# opdP, Glycine-glutamate dipeptide porin in Pseudomonas putida

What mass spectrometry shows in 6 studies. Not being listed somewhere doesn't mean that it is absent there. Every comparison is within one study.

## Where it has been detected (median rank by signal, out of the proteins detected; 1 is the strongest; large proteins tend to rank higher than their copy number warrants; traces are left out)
- cultured cells; #960 of 2600 (4 studies, 900 to 1500)

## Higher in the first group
- CRISPRi PP_0368+PP_0528+PP_0812 vs control strain — Pseudomonas putida KT2440 CRISPRi strains engineered for isoprenol production — 2.7x (n=3)
- CRISPRi PP_0812+PP_0813+PP_1317 vs control strain — Pseudomonas putida KT2440 CRISPRi strains engineered for isoprenol production — 2.2x (n=3)

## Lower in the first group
- p-coumarate added to D-alanine and L-malate vs D-alanine and L-malate alone — engineered Pseudomonas putida KT2440 strain grown in M9 minimal medium — quantified only in alanine + malate (n=3)
- isoprenol vs no isoprenol — Pseudomonas putida KT2440 strain HGL0496 cultured in M9 glucose medium — 6.5x (n=3)
- isoprenol vs no isoprenol — Pseudomonas putida KT2440 strain HGL0500 cultured in M9 glucose medium — 9.6x (n=3)
- isoprenol vs no isoprenol — Pseudomonas putida KT2440 strain HGL0638 cultured in M9 glucose medium — 22x (n=3)
- CRISPRi PP_0813+PP_0814+PP_0815 vs control strain — Pseudomonas putida KT2440 CRISPRi strains engineered for isoprenol production — 2.3x (n=3)